Proteome of fetal liver from male control sheep (rows 1–221 of 3548)

Livers were taken from male sheep fetuses in control, vehicle-treated pregnancies, the reference group for fetuses given testosterone or the synthetic estrogen diethylstilbestrol. Before birth the liver is a major site of blood cell formation as well as metabolism. Proteins were measured by label-free mass spectrometry.

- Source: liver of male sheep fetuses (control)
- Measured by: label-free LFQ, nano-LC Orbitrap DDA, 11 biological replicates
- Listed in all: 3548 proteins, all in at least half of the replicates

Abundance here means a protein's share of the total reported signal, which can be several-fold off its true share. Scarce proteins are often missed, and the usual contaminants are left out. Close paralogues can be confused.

gene	description	matched_species	share (%)
LOC101106199	Hemoglobin fetal subunit beta	Ovis aries	9.7
HBAI	Hemoglobin subunit alpha-1/2	Ovis aries	7.8
CPS1	Uncharacterized protein	Ovis aries	7.1
ALB	Albumin	Ovis aries	2.6
ACTG1	Actin, cytoplasmic 2	Bos taurus	2.1
GLUD1	Glutamate dehydrogenase 1, mitochondrial	Bos taurus	1.7
LOC101107948	Histone H4	Bos taurus	1.7
H2BC12	Histone H2B type 1-K	Bos taurus	1.3
H2AJ	Histone H2A.J	Bos taurus	1.3
RGN	Regucalcin	Ovis aries	1
EEF1A1	Elongation factor 1-alpha 1	Bos taurus	1
FTL	Ferritin light chain	Bos taurus	0.98
ARG1	Arginase	Ovis aries	0.93
P02082	Hemoglobin fetal subunit beta	Capra hircus	0.91
GAPDH	Glyceraldehyde-3-phosphate dehydrogenase	Ovis aries	0.79
ALDOB	Fructose-bisphosphate aldolase B	Ovis aries	0.78
TUBB4B	Tubulin beta-4B chain	Bos taurus	0.7
TUBA1B	Tubulin alpha-1B chain	Bos taurus	0.66
GATM	Glycine amidinotransferase	Ovis aries	0.66
ATP5F1B	ATP synthase F(1) complex catalytic subunit beta, mitochondrial	Bos taurus	0.62
P4HB	Protein disulfide-isomerase	Ovis aries	0.57
HSP90B1	Heat shock protein 90 beta family member 1	Ovis aries	0.56
TF	Transferrin	Ovis aries	0.55
Pdia3	Protein disulfide-isomerase	Capra hircus	0.52
HSD17B10	3-hydroxyacyl-CoA dehydrogenase type-2	Bos taurus	0.44
HSP90AA1	Heat shock protein HSP 90-alpha	Bos taurus	0.44
AHSG	Alpha-2-HS-glycoprotein	Ovis aries	0.43
HSPA8	Heat shock cognate 71 kDa protein	Bos taurus	0.42
HSPD1	Uncharacterized protein	Bos taurus	0.41
FBP1	Fructose-1,6-bisphosphatase 1	Ovis aries	0.41
HSPA5	Endoplasmic reticulum chaperone BiP	Bos taurus	0.4
CALR	Calreticulin	Ovis aries	0.4
ATP5A1	ATP synthase subunit alpha	Ovis aries	0.4
ALDH6A1	Aldehyde dehydrogenase 6 family member A1	Ovis aries	0.37
PGD	6-phosphogluconate dehydrogenase, decarboxylating	Ovis aries	0.37
PPIA	Peptidyl-prolyl cis-trans isomerase A	Bos taurus	0.37
PRDX2	Peroxiredoxin 2	Ovis aries	0.36
HPD	4-hydroxyphenylpyruvate dioxygenase	Ovis aries	0.33
ASS1	Argininosuccinate synthase 1	Ovis aries	0.32
ALDH1A1	Aldehyde dehydrogenase 1A1	Ovis aries	0.31
CLTC	Clathrin heavy chain 1	Bos taurus	0.29
KRT8	Keratin 8	Sus scrofa	0.28
LOC101112245	Adenosylhomocysteinase	Ovis aries	0.28
ANXA6	Annexin A6	Bos taurus	0.28
FABP1	Fatty acid binding protein 1	Capra hircus	0.28
ENO1	Uncharacterized protein	Ovis aries	0.28
EEF2	Elongation factor 2	Bos taurus	0.28
PDIA6	PDIA6 protein	Sus scrofa	0.27
AFP	Alpha fetoprotein	Ovis aries	0.27
MDH2	Malate dehydrogenase, mitochondrial	Bos taurus	0.27
ACAA2	Uncharacterized protein	Ovis aries	0.26
ACTN4	Alpha-actinin-4	Bos taurus	0.26
OTC	Ornithine transcarbamylase, mitochondrial	Ovis aries	0.24
HGD	Homogentisate 1,2-dioxygenase	Ovis aries	0.24
CAT	Catalase	Bos taurus	0.23
GOT2	Aspartate aminotransferase, mitochondrial	Equus caballus	0.23
SCP2	Sterol carrier protein 2	Ovis aries	0.22
CYB5A	Cytochrome b5	Bos taurus	0.22
ECHS1	Enoyl-CoA hydratase, mitochondrial	Bos taurus	0.21
SERPINA1	Alpha-1-antiproteinase	Ovis aries	0.21
KRT18	Keratin 18	Bos taurus	0.2
MYH9	Uncharacterized protein	Bos taurus	0.2
EPHX2	Epoxide hydrolase 2	Ovis aries	0.2
HSPB1	Heat shock protein beta-1	Bos taurus	0.2
PPIB	Peptidyl-prolyl cis-trans isomerase B	Bos taurus	0.19
PEBP1	Phosphatidylethanolamine-binding protein 1	Bos taurus	0.19
FTH1	Ferritin heavy chain	Ovis aries	0.19
HSP90AB1	Uncharacterized protein	Sus scrofa	0.19
ACAT2	Acetyl-CoA acetyltransferase 2	Ovis aries	0.19
ALDH1L1	Aldehyde dehydrogenase 1 family member L1	Ovis aries	0.19
YWHAE	14-3-3 protein epsilon	Ovis aries	0.19
ALDH7A1	Alpha-aminoadipic semialdehyde dehydrogenase	Bos taurus	0.18
AKR1A1	Aldo-keto reductase family 1 member A1	Ovis aries	0.18
ALDH2	Aldehyde dehydrogenase, mitochondrial	Bos taurus	0.18
SULT1E1	Sulfotransferase	Ovis aries	0.18
TUBB	Tubulin beta chain	Bos taurus	0.18
HADHA	Hydroxyacyl-coenzyme A dehydrogenase/3-ketoacyl-coenzyme A thiolase/enoyl-coenzyme A hydratase (Trifunctional protein) alpha subunit	Ovis aries	0.18
MTTP	Microsomal triglyceride transfer protein	Ovis aries	0.17
CA3	Carbonic anhydrase 3	Bos taurus	0.17
MAT1A	S-adenosylmethionine synthase	Ovis aries	0.16
FMO3	Flavin-containing monooxygenase	Ovis aries	0.16
CALM2	Calmodulin	Ovis aries	0.16
GDI2	Rab GDP dissociation inhibitor beta	Bos taurus	0.16
VCP	Transitional endoplasmic reticulum ATPase	Bos taurus	0.16
PTGR1	Prostaglandin reductase 1	Ovis aries	0.16
GSTA1	Glutathione S-transferase A1	Bos taurus	0.15
LOC101116336	Carboxylic ester hydrolase	Ovis aries	0.15
SPTBN1	Spectrin beta chain	Ovis aries	0.15
EPHX1	Epoxide hydrolase	Capra hircus	0.14
ACO2	Aconitate hydratase, mitochondrial	Bos taurus	0.14
PDIA4	Protein disulfide-isomerase	Ovis aries	0.14
LOC100053259	Histone H3.1	Bos taurus	0.14
RBP1	Retinol binding protein 1	Ovis aries	0.14
IVD	Isovaleryl-CoA dehydrogenase	Ovis aries	0.14
PFN1	Profilin-1	Bos taurus	0.14
ACSM3	Acyl-CoA synthetase medium chain family member 3	Ovis aries	0.14
MDH1	Malate dehydrogenase, cytoplasmic	Bos taurus	0.13
ACO1	Aconitase 1	Ovis aries	0.13
TLN1	Uncharacterized protein	Bos taurus	0.13
HSPE1	10 kDa heat shock protein, mitochondrial	Bos taurus	0.13
EIF5A	Eukaryotic translation initiation factor 5A-1	Bos taurus	0.13
BHMT	Betaine--homocysteine S-methyltransferase 1	Bos taurus	0.13
MTHFD1	Methylenetetrahydrofolate dehydrogenase, cyclohydrolase and formyltetrahydrofolate synthetase 1	Ovis aries	0.13
CFL1	Cofilin-1	Ovis aries	0.13
RPSA	Small ribosomal subunit protein uS2	Ovis aries	0.13
GLUD1	Glutamate dehydrogenase	Ovis aries	0.13
FGB	Fibrinogen beta chain	Ovis aries	0.13
ISYNA1	Inositol-3-phosphate synthase 1	Bos taurus	0.12
PRDX3	Peroxiredoxin 3	Ovis aries	0.12
SPTAN1	Spectrin alpha, non-erythrocytic 1	Bos taurus	0.12
PCK2	Phosphoenolpyruvate carboxykinase 2, mitochondrial	Ovis aries	0.12
H2AC20	Histone H2A type 2-C	Bos taurus	0.12
ALAD	Delta-aminolevulinic acid dehydratase	Bos taurus	0.12
HNRNPK	Heterogeneous nuclear ribonucleoprotein K	Bos taurus	0.12
LOC101106610	Uncharacterized protein	Ovis aries	0.12
PC	Pyruvate carboxylase, mitochondrial	Bos taurus	0.12
HSPA9	Stress-70 protein, mitochondrial	Bos taurus	0.12
GC	GC, vitamin D binding protein	Ovis aries	0.12
GSTA1-1	Microsomal glutathione-S-transferase	Ovis aries	0.11
ERP29	Endoplasmic reticulum resident protein 29	Bos taurus	0.11
AKR1D1	Aldo-keto reductase family 1 member D1	Ovis aries	0.11
EEF1G	Eukaryotic translation elongation factor 1 gamma	Ovis aries	0.11
TKT	Transketolase	Ovis aries	0.11
TPI1	Triosephosphate isomerase	Bos taurus	0.11
RACK1	Small ribosomal subunit protein RACK1	Bos taurus	0.11
LOC101109111	Uncharacterized protein	Ovis aries	0.11
RPL4	Large ribosomal subunit protein uL4	Bos taurus	0.1
SDHA	Succinate dehydrogenase [ubiquinone] flavoprotein subunit, mitochondrial	Ovis aries	0.1
VDAC1	Non-selective voltage-gated ion channel VDAC1	Ovis aries	0.1
HADHB	Uncharacterized protein	Ovis aries	0.1
ANXA2	Annexin A2	Ovis aries	0.1
NIPSNAP1	Nipsnap homolog 1	Bos taurus	0.1
BLVRB	Flavin reductase (NADPH)	Bos taurus	0.1
MAOB	Amine oxidase	Ovis aries	0.1
GALK1	Galactokinase	Bos taurus	0.1
ACAA1	Acetyl-CoA acyltransferase 1	Ovis aries	0.1
FLNB	Filamin B	Ovis aries	0.1
ACAT1	Acetyl-CoA acetyltransferase 1	Ovis aries	0.098
DPYS	Dihydropyrimidinase	Ovis aries	0.098
HNRNPU	Heterogeneous nuclear ribonucleoprotein U (Scaffold attachment factor A)	Bos taurus	0.097
EIF4A1	Eukaryotic initiation factor 4A-I	Bos taurus	0.097
HNRNPA3	Heterogeneous nuclear ribonucleoprotein A3	Sus scrofa	0.097
HNRNPA2B1	Heterogeneous nuclear ribonucleoproteins A2/B1	Bos taurus	0.096
LDHB	L-lactate dehydrogenase	Ovis aries	0.096
PCBP1	Poly(rC)-binding protein 1	Bos taurus	0.096
PRDX1	Peroxiredoxin-1	Bos taurus	0.095
RAN	GTP-binding nuclear protein Ran	Bos taurus	0.093
VIM	Vimentin	Ovis aries	0.093
DBI	Acyl-CoA-binding protein	Bos taurus	0.092
RPS3	Small ribosomal subunit protein uS3	Bos taurus	0.091
NDRG2	Protein NDRG2	Bos taurus	0.091
FN1	Fibronectin 1	Ovis aries	0.09
W5PC90	Uncharacterized protein	Ovis aries	0.09
CCT3	T-complex protein 1 subunit gamma	Bos taurus	0.088
PYGL	Glycogen phosphorylase, liver form	Ovis aries	0.087
PRDX5	Peroxiredoxin-5	Ovis aries	0.086
UPB1	Beta-ureidopropionase 1	Bos taurus	0.086
FGA	Fibrinogen alpha chain	Ovis aries	0.085
CPS1	Uncharacterized protein	Bos taurus	0.085
PGK1	Phosphoglycerate kinase 1	Bos taurus	0.085
FAH	Fumarylacetoacetate hydrolase	Ovis aries	0.084
SOD1	Superoxide dismutase [Cu-Zn]	Ovis aries	0.083
ALDH9A1	4-trimethylaminobutyraldehyde dehydrogenase	Bos taurus	0.082
RPLP0	Large ribosomal subunit protein uL10	Bos taurus	0.082
UBA1	Ubiquitin like modifier activating enzyme 1	Ovis aries	0.082
IQGAP2	IQ motif containing GTPase activating protein 2	Ovis aries	0.081
PHGDH	D-3-phosphoglycerate dehydrogenase	Ovis aries	0.081
IDH1	Isocitrate dehydrogenase	Ovis aries	0.081
CNDP2	Cytosolic non-specific dipeptidase	Bos taurus	0.08
HSPA1B/HSPA1A	Heat shock 70 kDa protein 1B	Bos taurus	0.079
HNRNPM	Heterogeneous nuclear ribonucleoprotein M	Bos taurus	0.079
TST	Thiosulfate sulfurtransferase	Bos taurus	0.078
ESD	S-formylglutathione hydrolase	Bos taurus	0.077
EHHADH	Enoyl-CoA hydratase and 3-hydroxyacyl CoA dehydrogenase	Ovis aries	0.077
W5NYH2	Nucleoside diphosphate kinase	Ovis aries	0.076
MIF	Macrophage migration inhibitory factor	Ovis aries	0.075
FGG	Fibrinogen gamma chain	Ovis aries	0.075
TXN	Thioredoxin	Ovis aries	0.075
GANAB	Glucosidase II alpha subunit	Ovis aries	0.074
PLS3	Plastin-3	Bos taurus	0.074
GSTP1	Glutathione S-transferase P	Capra hircus	0.074
SND1	Staphylococcal nuclease domain-containing protein 1	Bos taurus	0.073
DDOST	Dolichyl-diphosphooligosaccharide--protein glycosyltransferase 48 kDa subunit	Bos taurus	0.073
ALDH4A1	Aldehyde dehydrogenase 4 family member A1	Ovis aries	0.073
NNT	NAD(P) transhydrogenase, mitochondrial	Ovis aries	0.073
AK2	Adenylate kinase 2, mitochondrial	Ovis aries	0.072
RPL10A	Large ribosomal subunit protein uL1	Bos taurus	0.072
RPS8	Small ribosomal subunit protein eS8	Bos taurus	0.072
ACSL4	ACSL4 protein	Bos taurus	0.072
FASN	Fatty acid synthase	Ovis aries	0.072
ADH4	Alcohol dehydrogenase 4 (class II), pi polypeptide	Bos taurus	0.071
GAL1	Galectin	Capra hircus	0.071
LOC101108414	Uncharacterized protein	Ovis aries	0.071
RPS3A	Small ribosomal subunit protein eS1	Bos taurus	0.071
UQCRC2	Ubiquinol-cytochrome c reductase core protein II	Ovis aries	0.07
LOC101106395	Uncharacterized protein	Ovis aries	0.07
ASGR1	Asialoglycoprotein receptor 1	Ovis aries	0.069
IGF2R	Insulin like growth factor 2 receptor	Ovis aries	0.068
CAND1	Cullin associated and neddylation dissociated 1	Ovis aries	0.068
LOC101114663	Uncharacterized protein	Ovis aries	0.067
GSTZ1	Glutathione S-transferase zeta 1	Ovis aries	0.067
CCT8	T-complex protein 1 subunit theta	Bos taurus	0.067
EEF1B	Elongation factor 1-beta	Bos taurus	0.067
PGRMC1	Membrane-associated progesterone receptor component 1	Bos taurus	0.067
ANXA5	Annexin	Bos taurus	0.067
ADH5	Alcohol dehydrogenase class-3	Bos taurus	0.067
HIST2H3PS2	Histone H3.2	Bos taurus	0.066
ARHGDIA	Rho GDP-dissociation inhibitor 1	Bos taurus	0.066
PHB1	Prohibitin 1	Bos taurus	0.066
HMGB1	High mobility group protein B1	Bos taurus	0.065
ATOX1	Copper transport protein ATOX1	Ovis aries	0.065
LOC101116273	Uncharacterized protein	Ovis aries	0.065
GOT1	Aspartate aminotransferase, cytoplasmic	Bos taurus	0.065
CCT5	Chaperonin containing TCP1 subunit 5	Bos taurus	0.065
CPT2	Carnitine palmitoyltransferase 2	Ovis aries	0.065
SLC25A13	Solute carrier family 25 member 13	Bos taurus	0.064
W5QAH5	Uncharacterized protein	Ovis aries	0.064
PHB2	Prohibitin-2	Bos taurus	0.064
TUFM	Elongation factor Tu	Ovis aries	0.064
UGDH	UDP-glucose 6-dehydrogenase	Bos taurus	0.063
HNRNPL	Heterogeneous nuclear ribonucleoprotein L	Bos taurus	0.063

Fetal hemoglobin and core histones rank among the most abundant proteins, in keeping with a liver that still hosts blood cell formation and has many nucleated cells. Alpha-fetoprotein and the proliferation marker Ki-67 are detected, alongside the urea cycle enzymes carbamoyl-phosphate synthase 1, arginase and argininosuccinate synthase.